Title: RBM4 (RNA-binding protein 4) in Bos taurus

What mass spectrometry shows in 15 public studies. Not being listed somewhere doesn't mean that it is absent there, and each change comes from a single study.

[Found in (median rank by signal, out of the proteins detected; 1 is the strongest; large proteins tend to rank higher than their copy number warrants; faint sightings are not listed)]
* testis [no. 810 of 4400 (1 study)]
* arcuate nucleus [no. 830 of 4300 (1 study)]
* MDBK cells [no. 810 of 3100 (1 study)]
* MDBK cells (Bos taurus with Caprine alphaherpesvirus 1) [no. 820 of 3100 (1 study)]
* blastocyst [no. 710 of 2200 (2 studies, 700 to 720)]
* anterior pituitary [no. 1200 of 3800 (1 study)]
* myoblasts [no. 1500 of 4800 (1 study)]
* soft palate epithelial cells (Bos taurus with Foot-and-mouth disease virus) [no. 1100 of 2400 (1 study)]
* kidney [no. 1600 of 5200 (1 study)]
* rumen epithelium [no. 1300 of 3000 (1 study)]
* granulosa cells [no. 1600 of 4100 (1 study)]
* corpus luteum [no. 1100 of 1700 (1 study)]
* cumulus cells [no. 1200 of 2100 (1 study)]

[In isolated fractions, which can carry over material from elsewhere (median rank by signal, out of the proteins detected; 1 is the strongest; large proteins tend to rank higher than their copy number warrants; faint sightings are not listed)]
* endometrium, decellularized extracellular matrix [no. 170 of 1900 (1 study)]
* oviduct, decellularized extracellular matrix [no. 460 of 2500 (1 study)]
* ovarian cortex, decellularized extracellular matrix [no. 470 of 1900 (1 study)]
* ovarian medulla, decellularized extracellular matrix [no. 540 of 2200 (1 study)]

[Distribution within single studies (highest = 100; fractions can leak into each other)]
* endometrium decellularized extracellular matrix 100, oviduct decellularized extracellular matrix 23, ovarian cortex decellularized extracellular matrix 22, ovarian medulla decellularized extracellular matrix 18

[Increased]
* blastocyst vs 8-12 cell stage — pools of 4 in vivo-developed embryos from Holstein donor cows — quantified only in blastocyst (n=4)

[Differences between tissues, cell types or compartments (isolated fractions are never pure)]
* endometrium vs oviduct — Bos taurus decellularized extracellular matrix — 3.4x higher (n=10)